Title: Drosophila melanogaster Cyp28a5, Probable cytochrome P450 28a5 [Q9V419]

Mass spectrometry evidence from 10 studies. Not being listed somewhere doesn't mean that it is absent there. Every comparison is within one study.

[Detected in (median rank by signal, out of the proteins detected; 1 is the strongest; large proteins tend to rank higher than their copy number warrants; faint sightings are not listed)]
prepupa: no. 66 of 6900 (1 study)
larva: no. 500 of 5100 (2 studies, 98 to 910)
trachea: no. 270 of 700 (1 study)
midgut: no. 390 of 1400 (2 studies, 360 to 420)
head: no. 1000 of 4600 (4 studies, 500 to 1400)
flight muscle: no. 860 of 2200 (1 study)

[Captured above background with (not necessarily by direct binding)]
NeutrAvidin pull-downs of biotinylated proteins from fat body of Drosophila melanogaster larvae 6 h after wing imaginal disc ablation | Golgi Mgat2-TurboID vs cytosolic V5-TurboID labeling | 2.9-fold (n=3)
NeutrAvidin pull-downs of biotinylated proteins from fat body of Drosophila melanogaster larvae 6 h after wing imaginal disc ablation | ER BirA*G3-ER vs cytosolic V5-TurboID labeling | 2.1-fold (n=3)